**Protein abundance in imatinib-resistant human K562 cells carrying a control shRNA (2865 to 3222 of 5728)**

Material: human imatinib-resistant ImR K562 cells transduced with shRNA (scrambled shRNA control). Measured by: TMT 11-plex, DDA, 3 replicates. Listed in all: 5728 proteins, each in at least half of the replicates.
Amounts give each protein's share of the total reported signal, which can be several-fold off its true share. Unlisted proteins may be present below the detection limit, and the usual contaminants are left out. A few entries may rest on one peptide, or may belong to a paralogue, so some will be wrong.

DNAJC3: 28 ppm; SPTAN1: 28 ppm; NCAPG2: 28 ppm; SBF1: 28 ppm; COX7A2L: 28 ppm; PPP1R18: 28 ppm; NLN: 28 ppm; UBR7: 28 ppm; BAZ2A: 28 ppm; PHIP: 28 ppm; ECHDC1: 28 ppm; CTCF: 28 ppm; GRK2: 28 ppm; POLR1G: 28 ppm; SDHC: 28 ppm; SMG8: 28 ppm; EMC7: 28 ppm; SLC25A20: 28 ppm; ASL: 28 ppm; RPL39: 28 ppm; INTS13: 28 ppm; FMR1: 28 ppm.
TOR3A: 28 ppm; PYCR3: 28 ppm; GRSF1: 28 ppm; ARMT1: 28 ppm; HMGCL: 28 ppm; TIMM8A: 28 ppm; KAT7: 28 ppm; GNE: 28 ppm; CORO2A: 28 ppm; OFD1: 28 ppm; PDCL: 28 ppm; TDRD7: 28 ppm; DCTN4: 28 ppm; PIK3CB: 28 ppm; SCRIB: 28 ppm; NIBAN1: 28 ppm; SMAP1: 28 ppm; TUBB3: 28 ppm; RFESD: 27 ppm; ATP11B: 27 ppm; EXOC6: 27 ppm; HSD17B12: 27 ppm.
ZNF845: 27 ppm; SKA1: 27 ppm; NCDN: 27 ppm; VPS33B: 27 ppm; MED20: 27 ppm; PML: 27 ppm; SETD3: 27 ppm; MPC2: 27 ppm; MRPL55: 27 ppm; NAPRT: 27 ppm; TOMM7: 27 ppm; PI4K2A: 27 ppm; ISCU: 27 ppm; CENPH: 27 ppm; MPI: 27 ppm; YDJC: 27 ppm; EXOC7: 27 ppm; AVL9: 27 ppm; RNF5: 27 ppm; WDR76: 27 ppm; STX16: 27 ppm; ARHGEF6: 27 ppm.
JMJD6: 27 ppm; PPP1R9B: 27 ppm; FRYL: 27 ppm; ASCC2: 27 ppm; KDM2A: 27 ppm; SH3BP1: 27 ppm; OPLAH: 27 ppm; LAPTM5: 27 ppm; ABT1: 27 ppm; SORT1: 27 ppm; LARP4B: 27 ppm; TRMT5: 27 ppm; TRIM27: 27 ppm; DTNBP1: 27 ppm; COL4A2: 27 ppm; RAI14: 27 ppm; PAAF1: 27 ppm; GMPPA: 27 ppm; ATP2B1: 27 ppm; SCD: 27 ppm; NSMCE3: 27 ppm; MNAT1: 27 ppm.
NECTIN2: 27 ppm; PMVK: 27 ppm; PPP6R1: 27 ppm; VWA5A: 27 ppm; ARF5: 26 ppm; FADD: 26 ppm; VPS37B: 26 ppm; SLC2A3: 26 ppm; LSM14A: 26 ppm; GRIPAP1: 26 ppm; MINPP1: 26 ppm; ACAA2: 26 ppm; STK4: 26 ppm; ARAP1: 26 ppm; NDUFB3: 26 ppm; UBXN6: 26 ppm; NGDN: 26 ppm; RAVER1: 26 ppm; RSF1: 26 ppm; ACAP2: 26 ppm; RAB31: 26 ppm; COMMD2: 26 ppm.
RWDD4: 26 ppm; CYB5R1: 26 ppm; ANKZF1: 26 ppm; INCENP: 26 ppm; TACC1: 26 ppm; MON2: 26 ppm; NFKB1: 26 ppm; URM1: 26 ppm; EPM2AIP1: 26 ppm; GDAP2: 26 ppm; CHAF1A: 26 ppm; GLYR1: 26 ppm; TMEM87A: 26 ppm; KIDINS220: 26 ppm; AIFM2: 26 ppm; AFG2B: 26 ppm; GLMN: 26 ppm; LDAH: 26 ppm; ANKRD28: 26 ppm; MRI1: 26 ppm; KIFC1: 26 ppm; ACSM3: 26 ppm.
PARP2: 26 ppm; DIDO1: 26 ppm; ESS2: 26 ppm; DSG2: 26 ppm; MRPS18B: 26 ppm; SOAT1: 26 ppm; CHD8: 26 ppm; MED13: 26 ppm; MTERF3: 26 ppm; MED4: 26 ppm; MCUR1: 26 ppm; SREK1: 26 ppm; SNRPF: 26 ppm; TIMM17B: 26 ppm; RPTOR: 26 ppm; ELP6: 25 ppm; TRAPPC6B: 25 ppm; COG1: 25 ppm; POLA1: 25 ppm; TIMM21: 25 ppm; DYNC1LI2: 25 ppm; POGLUT3: 25 ppm.
MRPS33: 25 ppm; SIL1: 25 ppm; ATG5: 25 ppm; MAVS: 25 ppm; STAT2: 25 ppm; CSNK1G2: 25 ppm; PARVB: 25 ppm; CCZ1B: 25 ppm; MVK: 25 ppm; AGPAT5: 25 ppm; POLD2: 25 ppm; VPS18: 25 ppm; PNKP: 25 ppm; WDR6: 25 ppm; MAPRE3: 25 ppm; ITGA5: 25 ppm; POLE: 25 ppm; TXNDC12: 25 ppm; MFGE8: 25 ppm; POLR1B: 25 ppm; HMG20A: 25 ppm; GOLIM4: 25 ppm.
SPAG5: 25 ppm; ZWINT: 25 ppm; FIBP: 25 ppm; CD44: 25 ppm; ASPSCR1: 25 ppm; PRIM2: 25 ppm; ARPP19: 25 ppm; TJP1: 25 ppm; SLC25A25: 25 ppm; HCLS1: 25 ppm; CARD6: 25 ppm; USE1: 25 ppm; INTS5: 25 ppm; DBR1: 25 ppm; DMAP1: 25 ppm; CHMP1B: 25 ppm; TP53RK: 25 ppm; LAMP2: 25 ppm; LEO1: 25 ppm; EHHADH: 25 ppm; USP8: 25 ppm; CNOT6L: 25 ppm.
EED: 25 ppm; POLR1D: 25 ppm; BOD1L1: 25 ppm; SPAST: 25 ppm; TMEM14C: 25 ppm; ATP6AP2: 25 ppm; BMP2K: 25 ppm; SLC29A1: 25 ppm; ANKFY1: 25 ppm; APOO: 25 ppm; ZCCHC8: 25 ppm; MRPL58: 25 ppm; ATP13A3: 25 ppm; WASHC5: 25 ppm; HAX1: 25 ppm; CENPC: 24 ppm; PRUNE1: 24 ppm; SPTBN1: 24 ppm; PLCG1: 24 ppm; LCLAT1: 24 ppm; DCAF1: 24 ppm; UBFD1: 24 ppm.
AAGAB: 24 ppm; SMYD3: 24 ppm; CLPTM1L: 24 ppm; PPP1R14A: 24 ppm; RBBP6: 24 ppm; NISCH: 24 ppm; CCNY: 24 ppm; PTGFRN: 24 ppm; MFF: 24 ppm; CACTIN: 24 ppm; ATG9A: 24 ppm; DYNLT1: 24 ppm; MORC2: 24 ppm; GOLPH3: 24 ppm; VPS16: 24 ppm; PRPF39: 24 ppm; GNA11: 24 ppm; NDUFS8: 24 ppm; TMED7: 24 ppm; DYNLRB1: 24 ppm; PIK3R4: 24 ppm; ABCC4: 24 ppm.
ART4: 24 ppm; SP100: 24 ppm; RAI1: 24 ppm; NOP10: 24 ppm; GOSR1: 24 ppm; SUGP1: 24 ppm; CDKAL1: 24 ppm; TBCC: 24 ppm; RBM7: 24 ppm; SENP6: 24 ppm; RIPK1: 24 ppm; PCID2: 24 ppm; BLTP3A: 24 ppm; FKBP15: 24 ppm; SLC39A14: 24 ppm; RCN2: 24 ppm; BIRC6: 24 ppm; VPS36: 24 ppm; PCYT1A: 24 ppm; DNAJB12: 24 ppm; EP400: 24 ppm; SMG9: 24 ppm.
CHAMP1: 24 ppm; ANAPC4: 24 ppm; MAPK8: 24 ppm; SENP3: 24 ppm; RPUSD3: 24 ppm; REEP4: 24 ppm; ACSF3: 24 ppm; BUB1B: 24 ppm; LRSAM1: 24 ppm; TIMM23: 24 ppm; MAP2K4: 24 ppm; MRPS25: 24 ppm; WDR33: 24 ppm; GINS3: 24 ppm; TUBA8: 24 ppm; FASTKD1: 24 ppm; AP2A2: 24 ppm; DIP2B: 24 ppm; NVL: 23 ppm; ARMCX3: 23 ppm; DDX19B: 23 ppm; XRN1: 23 ppm.
POP1: 23 ppm; WAPL: 23 ppm; SP1: 23 ppm; ROCK2: 23 ppm; SYTL4: 23 ppm; EML2: 23 ppm; HAT1: 23 ppm; TNKS1BP1: 23 ppm; RARS2: 23 ppm; PLD1: 23 ppm; CBL: 23 ppm; MRPL17: 23 ppm; ZNRD2: 23 ppm; NDUFB9: 23 ppm; ENDOD1: 23 ppm; PLXNA1: 23 ppm; SMC5: 23 ppm; TARBP2: 23 ppm; CDK9: 23 ppm; MTMR14: 23 ppm; CPB2: 23 ppm; GUF1: 23 ppm.
MTFP1: 23 ppm; UPF3B: 23 ppm; KIF22: 23 ppm; CREG1: 23 ppm; MRM1: 23 ppm; GNA13: 23 ppm; DUS3L: 23 ppm; TLE3: 23 ppm; NGLY1: 23 ppm; TRAPPC8: 23 ppm; ELOA: 23 ppm; ARPC1A: 23 ppm; DDRGK1: 23 ppm; PTPN2: 23 ppm; COG5: 23 ppm; POLR3C: 23 ppm; TUBGCP4: 23 ppm; FUNDC1: 23 ppm; CTNNB1: 23 ppm; RAD21: 23 ppm; MYO9B: 23 ppm; VCPIP1: 23 ppm.
NUDT9: 23 ppm; DDX55: 23 ppm; ZFC3H1: 23 ppm; ALG8: 23 ppm; TMEM205: 23 ppm; FTSJ1: 23 ppm; FHL2: 23 ppm; ARL6IP5: 23 ppm; DOHH: 23 ppm; GOLGB1: 23 ppm; NMNAT1: 23 ppm; MAD1L1: 23 ppm; TTF2: 23 ppm; FSAF1: 22 ppm; DDX11L8: 22 ppm; NNMT: 22 ppm; DCP2: 22 ppm; TOX4: 22 ppm; PRPSAP1: 22 ppm; TRAPPC13: 22 ppm; STXBP1: 22 ppm; MICALL2: 22 ppm.
ENDOG: 22 ppm; GOLPH3L: 22 ppm; TBC1D13: 22 ppm; NRBF2: 22 ppm; HAUS3: 22 ppm; GADD45GIP1: 22 ppm.